**Transgelin (TAGLN2), Macaca fascicularis**

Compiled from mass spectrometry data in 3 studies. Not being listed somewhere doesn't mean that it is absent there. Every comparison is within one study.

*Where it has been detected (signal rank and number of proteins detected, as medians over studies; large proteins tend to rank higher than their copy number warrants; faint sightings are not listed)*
- spinal cord	rank 590 of 5200 (1 study)
- liver	rank 1500 of 4300 (1 study)
- cerebral cortex	rank 2600 of 5300 (1 study)

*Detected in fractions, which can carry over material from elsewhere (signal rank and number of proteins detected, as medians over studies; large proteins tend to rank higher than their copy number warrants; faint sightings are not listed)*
- cerebral cortex, synaptosomes	rank 2000 of 7900 (1 study)